Pseudomonas aeruginosa PA0745 (Probable enoyl-CoA hydratase/isomerase) [Q9I5I4]

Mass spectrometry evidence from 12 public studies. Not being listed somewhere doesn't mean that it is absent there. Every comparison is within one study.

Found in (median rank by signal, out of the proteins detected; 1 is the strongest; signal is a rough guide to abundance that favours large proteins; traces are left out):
- cultured cells; rank 120 of 2800 (10 studies, middle half 93 to 460)
- cultured cells (Pseudomonas aeruginosa with Pseudomonas phage WCHPA-P1); rank 780 of 3400 (1 study)
- cultured cells (Pseudomonas aeruginosa with Pseudomonas phage phiKZ); rank 910 of 3000 (2 studies, 550 to 1300)
- intracellular in epithelial cells (Pseudomonas aeruginosa with Homo sapiens); rank 2200 of 4200 (1 study)

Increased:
- Pseudomonas aeruginosa clinical isolate LESB58 grown in cation-adjusted Mueller-Hinton broth | hydrogen peroxide (2 h) vs untreated 2 h control | 1.7× (n=4)

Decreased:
- Pseudomonas aeruginosa clinical isolate LESB58 grown in cation-adjusted Mueller-Hinton broth | carbenicillin (4 h) vs untreated 4 h control | 2.2× (n=4)
- Pseudomonas aeruginosa cultured in LB medium to early stationary phase | oxaborole-resistant mutant 10 vs wild type | 1.5× (n=4)
- Pseudomonas aeruginosa cultured in LB medium to early stationary phase | oxaborole-resistant mutant 11 vs wild type | 1.6× (n=4)